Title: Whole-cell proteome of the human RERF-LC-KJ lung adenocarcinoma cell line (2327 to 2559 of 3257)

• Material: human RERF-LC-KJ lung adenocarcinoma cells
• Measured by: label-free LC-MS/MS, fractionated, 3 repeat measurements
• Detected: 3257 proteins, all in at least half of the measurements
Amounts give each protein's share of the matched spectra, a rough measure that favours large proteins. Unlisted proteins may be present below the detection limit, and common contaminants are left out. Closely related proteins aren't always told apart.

• VPS11 Vacuolar protein sorting-associated protein 11 homolog | 54 ppm
• AFTPH Aftiphilin | 54 ppm
• ATP6V1B2 V-type proton ATPase subunit B, brain isoform | 54 ppm
• ALDH16A1 Aldehyde dehydrogenase family 16 member A1 | 54 ppm
• SCRN2 Secernin-2 | 54 ppm
• LYPD3 Ly6/PLAUR domain-containing protein 3 | 54 ppm
• PPIL2 RING-type E3 ubiquitin-protein ligase PPIL2 | 54 ppm
• CIAPIN1 Anamorsin | 54 ppm
• GALM Galactose mutarotase | 54 ppm
• LPCAT1 Lysophosphatidylcholine acyltransferase 1 | 54 ppm
• LSM2 U6 snRNA-associated Sm-like protein LSm2 | 54 ppm
• GTF2F2 General transcription factor IIF subunit 2 | 54 ppm
• HIP1R Huntingtin-interacting protein 1-related protein | 54 ppm
• PEX1 Peroxisomal ATPase PEX1 | 54 ppm
• STAM Signal transducing adapter molecule 1 | 54 ppm
• PADI2 Protein-arginine deiminase type-2 | 54 ppm
• ZPR1 Zinc finger protein ZPR1 | 54 ppm, detected in 2 of 3
• PAM16 Mitochondrial import inner membrane translocase subunit TIM16 | 53 ppm
• COG4 Conserved oligomeric Golgi complex subunit 4 | 53 ppm
• ASCC2 Activating signal cointegrator 1 complex subunit 2 | 53 ppm
• RALGAPB Ral GTPase-activating protein subunit beta | 53 ppm
• COG7 Conserved oligomeric Golgi complex subunit 7 | 53 ppm, detected in 2 of 3
• ARHGEF5 Rho guanine nucleotide exchange factor 5 | 53 ppm, detected in 2 of 3
• DNAJC13 DnaJ homolog subfamily C member 13 | 53 ppm, detected in 2 of 3
• UBE2J1 Ubiquitin-conjugating enzyme E2 J1 | 52 ppm
• TMCO1 Calcium load-activated calcium channel | 52 ppm
• MRPL37 Large ribosomal subunit protein mL37 | 52 ppm
• CIAO2B Cytosolic iron-sulfur assembly component 2B | 52 ppm
• DRG2 Developmentally-regulated GTP-binding protein 2 | 52 ppm
• TMEM33 Transmembrane protein 33 | 52 ppm
• NLN Neurolysin, mitochondrial | 52 ppm
• PPM1A Protein phosphatase 1A | 52 ppm
• TPP1 Tripeptidyl-peptidase 1 | 52 ppm
• RPS4Y1 Small ribosomal subunit protein eS4, Y isoform 1 | 52 ppm
• UBA3 NEDD8-activating enzyme E1 catalytic subunit | 52 ppm
• AHCTF1 Protein ELYS | 52 ppm
• DLG1 Disks large homolog 1 | 52 ppm
• PPIH Peptidyl-prolyl cis-trans isomerase H | 52 ppm
• CD109 CD109 antigen | 52 ppm, detected in 2 of 3
• UQCR10 Cytochrome b-c1 complex subunit 9 | 52 ppm
• UROD Uroporphyrinogen decarboxylase | 52 ppm
• DPH5 Diphthine methyl ester synthase | 52 ppm
• TOR1A Torsin-1A | 51 ppm
• MTHFS 5-formyltetrahydrofolate cyclo-ligase | 51 ppm
• EIF1B Eukaryotic translation initiation factor 1b | 51 ppm
• TRIR Telomerase RNA component interacting RNase | 51 ppm
• STAG2 Cohesin subunit SA-2 | 51 ppm
• GFER FAD-linked sulfhydryl oxidase ALR | 51 ppm
• RGS10 Regulator of G-protein signaling 10 | 51 ppm
• MAX Protein max | 51 ppm
• DIP2B Disco-interacting protein 2 homolog B | 51 ppm
• EIF5 Eukaryotic translation initiation factor 5 | 51 ppm
• RANBP6 Ran-binding protein 6 | 51 ppm
• GSR Glutathione reductase, mitochondrial | 51 ppm
• UQCC2 Ubiquinol-cytochrome c reductase complex assembly factor 2 | 51 ppm
• LAD1 Ladinin-1 | 51 ppm
• VTI1A Vesicle transport through interaction with t-SNAREs homolog 1A | 51 ppm
• OPA1 Dynamin-like GTPase OPA1, mitochondrial | 51 ppm
• SNX18 Sorting nexin-18 | 51 ppm
• DDX3Y ATP-dependent RNA helicase DDX3Y | 51 ppm
• NOP58 Nucleolar protein 58 | 51 ppm
• AGO2 Protein argonaute-2 | 51 ppm
• RPAP3 RNA polymerase II-associated protein 3 | 51 ppm
• MZT2B Mitotic-spindle organizing protein 2B | 51 ppm
• ZWINT Outer kinetochore KNL1 complex subunit ZWINT | 51 ppm
• VMA12 Vacuolar ATPase assembly protein VMA12 | 51 ppm
• IFT25 Intraflagellar transport protein 25 homolog | 51 ppm
• UBE2O (E3-independent) E2 ubiquitin-conjugating enzyme | 51 ppm
• KLC2 Kinesin light chain 2 | 51 ppm
• GTPBP1 GTP-binding protein 1 | 51 ppm
• SMARCC1 SWI/SNF complex subunit SMARCC1 | 51 ppm
• VKORC1 Vitamin K epoxide reductase complex subunit 1 | 51 ppm
• TBL1XR1 F-box-like/WD repeat-containing protein TBL1XR1 | 51 ppm
• SCAMP1 Secretory carrier-associated membrane protein 1 | 51 ppm
• PRORP Mitochondrial ribonuclease P catalytic subunit | 51 ppm
• ZNF598 E3 ubiquitin-protein ligase ZNF598 | 51 ppm
• CD81 CD81 antigen | 50 ppm, detected in 2 of 3
• APIP Methylthioribulose-1-phosphate dehydratase | 50 ppm, detected in 2 of 3
• TMEM14C Transmembrane protein 14C | 49 ppm, detected in 2 of 3
• SF3B4 Splicing factor 3B subunit 4 | 49 ppm, detected in 2 of 3
• ADSS2 Adenylosuccinate synthetase isozyme 2 | 49 ppm, detected in 2 of 3
• AARSD1 Alanyl-tRNA editing protein Aarsd1 | 49 ppm, detected in 2 of 3
• AKT1S1 Proline-rich AKT1 substrate 1 | 49 ppm, detected in 2 of 3
• NHP2 H/ACA ribonucleoprotein complex subunit 2 | 49 ppm
• CALB2 Calretinin | 49 ppm
• MRPL48 Large ribosomal subunit protein mL48 | 49 ppm
• HEMK2 Methyltransferase HEMK2 | 49 ppm
• JAGN1 Protein jagunal homolog 1 | 49 ppm
• MPHOSPH6 M-phase phosphoprotein 6 | 49 ppm
• FAF1 FAS-associated factor 1 | 49 ppm
• RANBP9 Ran-binding protein 9 | 49 ppm
• EIF2B5 Translation initiation factor eIF2B subunit epsilon | 49 ppm
• PCDH1 Protocadherin-1 | 49 ppm
• GCA Grancalcin | 49 ppm
• CERS2 Ceramide synthase 2 | 49 ppm
• COX6C Cytochrome c oxidase subunit 6C | 49 ppm
• PFDN1 Prefoldin subunit 1 | 49 ppm
• BET1 BET1 homolog | 49 ppm
• TSTD1 Thiosulfate:glutathione sulfurtransferase | 49 ppm
• NHLRC2 NHL repeat-containing protein 2 | 49 ppm
• CHERP Calcium homeostasis endoplasmic reticulum protein | 49 ppm
• MRPS15 Small ribosomal subunit protein uS15m | 49 ppm
• NECAP2 Adaptin ear-binding coat-associated protein 2 | 49 ppm
• RPP30 Ribonuclease P protein subunit p30 | 49 ppm
• SMN1 Survival motor neuron protein | 49 ppm
• GNPTG N-acetylglucosamine-1-phosphotransferase subunit gamma | 49 ppm
• DPH6 Diphthine--ammonia ligase | 49 ppm
• RTF2 Replication termination factor 2 | 49 ppm
• CTSZ Cathepsin Z | 49 ppm
• EXOC5 Exocyst complex component 5 | 49 ppm
• GM2A Ganglioside GM2 activator | 49 ppm
• PTMS Parathymosin | 49 ppm
• IKBIP Inhibitor of nuclear factor kappa-B kinase-interacting protein | 49 ppm
• H2BC26 Histone H2B type 3-B | 49 ppm
• NMNAT1 Nicotinamide/nicotinic acid mononucleotide adenylyltransferase 1 | 49 ppm
• PPP1R10 Serine/threonine-protein phosphatase 1 regulatory subunit 10 | 48 ppm, detected in 2 of 3
• BCCIP BRCA2 and CDKN1A-interacting protein | 48 ppm, detected in 2 of 3
• PEG10 Retrotransposon-derived protein PEG10 | 48 ppm, detected in 2 of 3
• GLRX Glutaredoxin-1 | 48 ppm
• MRPL10 Large ribosomal subunit protein uL10m | 48 ppm
• CAMSAP3 Calmodulin-regulated spectrin-associated protein 3 | 48 ppm
• RBM47 RNA-binding protein 47 | 48 ppm
• ABHD11 sn-1-specific diacylglycerol lipase ABHD11 | 48 ppm
• LSS Lanosterol synthase | 48 ppm
• PNO1 RNA-binding protein PNO1 | 48 ppm
• C11orf54 Ester hydrolase C11orf54 | 48 ppm
• BPNT1 3'(2'),5'-bisphosphate nucleotidase 1 | 48 ppm
• GLIPR2 Golgi-associated plant pathogenesis-related protein 1 | 48 ppm
• MORF4L1 Mortality factor 4-like protein 1 | 48 ppm
• UBE3A Ubiquitin-protein ligase E3A | 48 ppm
• PIH1D1 PIH1 domain-containing protein 1 | 48 ppm
• DDX24 ATP-dependent RNA helicase DDX24 | 48 ppm
• PEX14 Peroxisomal membrane protein PEX14 | 48 ppm
• COG3 Conserved oligomeric Golgi complex subunit 3 | 48 ppm
• POM121 Nuclear envelope pore membrane protein POM 121 | 48 ppm
• GOSR2 Golgi SNAP receptor complex member 2 | 48 ppm, detected in 2 of 3
• ATP5F1D ATP synthase F(1) complex subunit delta, mitochondrial | 47 ppm
• GPR107 Protein GPR107 | 47 ppm
• AAK1 AP2-associated protein kinase 1 | 47 ppm
• PLEKHA6 Pleckstrin homology domain-containing family A member 6 | 47 ppm
• FHIP2A FHF complex subunit HOOK interacting protein 2A | 47 ppm, detected in 2 of 3
• AGTRAP Type-1 angiotensin II receptor-associated protein | 46 ppm
• DERL1 Derlin-1 | 46 ppm
• PRPS2 Ribose-phosphate pyrophosphokinase 2 | 46 ppm
• COMMD10 COMM domain-containing protein 10 | 46 ppm
• ISOC1 Isochorismatase domain-containing protein 1 | 46 ppm
• ATP5MF ATP synthase F(0) complex subunit f, mitochondrial | 46 ppm
• SURF1 Surfeit locus protein 1 | 46 ppm
• TFAM Transcription factor A, mitochondrial | 46 ppm
• AGA N(4)-(beta-N-acetylglucosaminyl)-L-asparaginase | 46 ppm
• AK6 Adenylate kinase isoenzyme 6 | 46 ppm
• CAV2 Caveolin-2 | 46 ppm
• ST3GAL1 CMP-N-acetylneuraminate-beta-galactosamide-alpha-2,3-sialyltransferase 1 | 46 ppm
• NUP37 Nucleoporin Nup37 | 46 ppm
• ITGB5 Integrin beta-5 | 46 ppm
• EEF1AKMT2 EEF1A lysine methyltransferase 2 | 46 ppm
• NUDT2 Bis(5'-nucleosyl)-tetraphosphatase [asymmetrical] | 46 ppm
• POLR2E DNA-directed RNA polymerases I, II, and III subunit RPABC1 | 46 ppm
• NECAP1 Adaptin ear-binding coat-associated protein 1 | 46 ppm
• MRPL16 Large ribosomal subunit protein uL16m | 46 ppm
• SLX9 Ribosome biogenesis protein SLX9 homolog | 46 ppm
• XPNPEP3 Xaa-Pro aminopeptidase 3 | 46 ppm
• NOL6 Nucleolar protein 6 | 46 ppm
• ALDH9A1 4-trimethylaminobutyraldehyde dehydrogenase | 46 ppm
• TPBG Trophoblast glycoprotein | 46 ppm
• TUBA4A Tubulin alpha-4A chain | 46 ppm
• DBR1 Lariat debranching enzyme | 46 ppm
• TMBIM1 Protein lifeguard 3 | 46 ppm
• NEU1 Sialidase-1 | 46 ppm
• TBL3 Transducin beta-like protein 3 | 46 ppm
• PI4KA Phosphatidylinositol 4-kinase alpha | 45 ppm, detected in 2 of 3
• ZNRD2 Protein ZNRD2 | 45 ppm, detected in 2 of 3
• SRSF6 Serine/arginine-rich splicing factor 6 | 45 ppm
• SLC12A7 Solute carrier family 12 member 7 | 45 ppm
• NGDN Neuroguidin | 45 ppm
• VSTM2L V-set and transmembrane domain-containing protein 2-like protein | 45 ppm
• ACYP2 Acylphosphatase-2 | 45 ppm
• LAMTOR4 Ragulator complex protein LAMTOR4 | 45 ppm
• NMES1 Normal mucosa of esophagus-specific gene 1 protein | 45 ppm
• HINT2 Adenosine 5'-monophosphoramidase HINT2 | 45 ppm
• PTPN23 Tyrosine-protein phosphatase non-receptor type 23 | 45 ppm
• DPCD Protein DPCD | 45 ppm
• NCAPH Condensin complex subunit 2 | 45 ppm
• ALG14 UDP-N-acetylglucosamine transferase subunit ALG14 | 45 ppm
• SNF8 Vacuolar-sorting protein SNF8 | 45 ppm
• SEH1L Nucleoporin SEH1 | 45 ppm
• AUP1 Lipid droplet-regulating VLDL assembly factor AUP1 | 45 ppm
• ANKS1A Ankyrin repeat and SAM domain-containing protein 1A | 44 ppm, detected in 2 of 3
• CCDC12 Coiled-coil domain-containing protein 12 | 44 ppm, detected in 2 of 3
• CZIB CXXC motif containing zinc binding protein | 44 ppm, detected in 2 of 3
• UBE2T Ubiquitin-conjugating enzyme E2 T | 43 ppm, detected in 2 of 3
• BCKDHA 2-oxoisovalerate dehydrogenase subunit alpha, mitochondrial | 43 ppm, detected in 2 of 3
• PPME1 Protein phosphatase methylesterase 1 | 43 ppm, detected in 2 of 3
• SNX5 Sorting nexin-5 | 43 ppm, detected in 2 of 3
• CDK2 Cyclin-dependent kinase 2 | 43 ppm, detected in 2 of 3
• BROX BRO1 domain-containing protein BROX | 43 ppm, detected in 2 of 3
• RRP15 RRP15-like protein | 43 ppm, detected in 2 of 3
• KYNU Kynureninase | 43 ppm, detected in 2 of 3
• PTGR2 Prostaglandin reductase 2 | 43 ppm, detected in 2 of 3
• TRIP13 Pachytene checkpoint protein 2 homolog | 43 ppm, detected in 2 of 3
• DIMT1 Dimethyladenosine transferase | 43 ppm, detected in 2 of 3
• NUDT16L1 Tudor-interacting repair regulator protein | 43 ppm, detected in 2 of 3
• NT5DC1 5'-nucleotidase domain-containing protein 1 | 43 ppm, detected in 2 of 3
• SNX6 Sorting nexin-6 | 43 ppm, detected in 2 of 3
• FLOT1 Flotillin-1 | 43 ppm, detected in 2 of 3
• NFS1 Cysteine desulfurase | 43 ppm, detected in 2 of 3
• PDCD11 Protein RRP5 homolog | 43 ppm
• DAP Death-associated protein 1 | 43 ppm
• NEK7 Serine/threonine-protein kinase Nek7 | 43 ppm
• C9orf78 Splicing factor C9orf78 | 43 ppm
• RALA Ras-related protein Ral-A | 43 ppm
• ARL2 ADP-ribosylation factor-like protein 2 | 43 ppm
• CHCHD4 Mitochondrial intermembrane space import and assembly protein 40 | 43 ppm
• SLC35A4 SLC35A4 upstream open reading frame protein | 43 ppm
• USP39 Ubiquitin carboxyl-terminal hydrolase 39 | 43 ppm
• SFXN2 Sideroflexin-2 | 43 ppm
• CCDC90B Coiled-coil domain-containing protein 90B, mitochondrial | 43 ppm
• PPP1R8 Nuclear inhibitor of protein phosphatase 1 | 42 ppm
• PYCARD Apoptosis-associated speck-like protein containing a CARD | 42 ppm
• SCD5 Stearoyl-CoA desaturase 5 | 42 ppm
• HTRA2 Serine protease HTRA2, mitochondrial | 42 ppm
• PXMP2 Peroxisomal membrane protein 2 | 42 ppm
• DNAAF5 Dynein axonemal assembly factor 5 | 42 ppm
• NDUFA6 NADH dehydrogenase [ubiquinone] 1 alpha subcomplex subunit 6 | 42 ppm
• PNKP Bifunctional polynucleotide phosphatase/kinase | 42 ppm
• LGALS8 Galectin-8 | 42 ppm
• ALCAM CD166 antigen | 42 ppm
• DNAJC19 Mitochondrial import inner membrane translocase subunit TIM14 | 42 ppm
• SELENOH Selenoprotein H | 42 ppm
• CUTA Protein CutA | 42 ppm
• WFS1 Wolframin | 42 ppm
• AGFG1 Arf-GAP domain and FG repeat-containing protein 1 | 42 ppm
• UNC119B Protein unc-119 homolog B | 42 ppm